Danio rerio 14-3-3 protein gamma-1 (ywhag1) [Q6PC29]

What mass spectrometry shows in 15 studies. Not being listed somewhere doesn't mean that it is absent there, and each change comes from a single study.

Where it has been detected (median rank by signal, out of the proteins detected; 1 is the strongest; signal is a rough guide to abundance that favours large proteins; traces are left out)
- PAC2 cells  #96 of 6400 (1 study)
- telencephalon  #37 of 700 (1 study)
- retina  #69 of 1300 (1 study)
- brain  #55 of 800 (1 study)
- tectum and habenula  #56 of 720 (1 study)
- medulla oblongata  #55 of 580 (1 study)
- embryo  #330 of 4600 (2 studies, 270 to 380)
- eye  #280 of 1700 (2 studies, 230 to 340)
- atrium  #1100 of 5300 (1 study)
- ventricle  #1300 of 5000 (1 study)
- heart  #690 of 1200 (1 study)
- heart atrium  #580 of 830 (1 study)
- larva  #1700 of 3700 (2 studies, 550 to 2800)
- larval trunk  #4200 of 6800 (1 study)

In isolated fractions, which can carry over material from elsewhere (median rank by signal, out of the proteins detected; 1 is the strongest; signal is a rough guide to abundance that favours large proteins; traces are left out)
- lens, cortex  #360 of 1600 (1 study)
- lens, nucleus  #450 of 1500 (1 study)